# L-dopachrome tautomerase yellow-f (yellow-f), Drosophila melanogaster [Q9VG09]

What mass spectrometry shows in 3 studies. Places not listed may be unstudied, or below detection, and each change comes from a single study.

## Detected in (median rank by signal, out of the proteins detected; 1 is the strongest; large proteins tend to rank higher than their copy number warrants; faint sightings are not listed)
- prepupa: rank 880 of 6900 (1 study)
- larva: rank 2900 of 5100 (2 studies, 2300 to 3400)

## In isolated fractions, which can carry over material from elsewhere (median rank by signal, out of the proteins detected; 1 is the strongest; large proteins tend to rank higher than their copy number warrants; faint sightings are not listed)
- S2 cells, lipid droplets: rank 610 of 4100 (1 study)

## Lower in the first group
- POLγ exonuclease-deficient mtDNA mutator vs tamas wild-type control [fat body of third instar Drosophila melanogaster larvae]: 2.6-fold (n=4)
- heterozygous atg2 mutation vs mtDNA mutator alone [whole third instar Drosophila melanogaster larvae]: 4.5-fold (n=4)
- heterozygous dilp1 mutation vs mtDNA mutator alone [whole third instar Drosophila melanogaster larvae]: 3.7-fold (n=4)
- heterozygous tim14 mutation vs mtDNA mutator alone [whole third instar Drosophila melanogaster larvae]: 3.2-fold (n=4)
- Lsp2 knockdown vs control [Drosophila melanogaster prepupae]: 1.8-fold (n=6)